Title: Oryza sativa Hexokinase-7 (HXK7)

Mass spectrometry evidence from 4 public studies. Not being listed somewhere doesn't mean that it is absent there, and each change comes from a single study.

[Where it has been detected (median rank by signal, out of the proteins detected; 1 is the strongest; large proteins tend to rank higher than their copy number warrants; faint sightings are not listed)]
  seed — #1000 of 6000 (1 study)
  anther — #750 of 1700 (1 study)
  leaf — #2800 of 7700 (2 studies, 1500 to 4000)
  shoot (Oryza sativa with Rhizoctonia solani) — #2200 of 4300 (1 study)
  shoot — #2300 of 4300 (1 study)

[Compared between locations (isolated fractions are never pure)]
  seed vs leaf, in Oryza sativa: 1.7x higher (n=3)